== Danio rerio ist1 IST1 homolog ==

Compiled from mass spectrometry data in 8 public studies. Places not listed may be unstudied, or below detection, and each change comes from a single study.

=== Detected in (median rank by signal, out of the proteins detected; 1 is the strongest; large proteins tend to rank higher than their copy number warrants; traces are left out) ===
PAC2 cells  rank 1100 of 6400 (1 study)
embryo  rank 980 of 3800 (1 study)
sperm  rank 1200 of 4700 (1 study)
ventricle  rank 1800 of 5000 (1 study)
larval trunk  rank 2100 of 5700 (1 study)
atrium  rank 2100 of 5300 (1 study)
eye  rank 1800 of 2700 (1 study)
liver  rank 2800 of 5200 (1 study)

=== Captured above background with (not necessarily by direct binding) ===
BONCAT (DBCO-agarose click) pull-downs from whole zebrafish larvae | AHA-labeled (4 mM, 48 h) vs unlabeled control | 3.4-fold (n=3)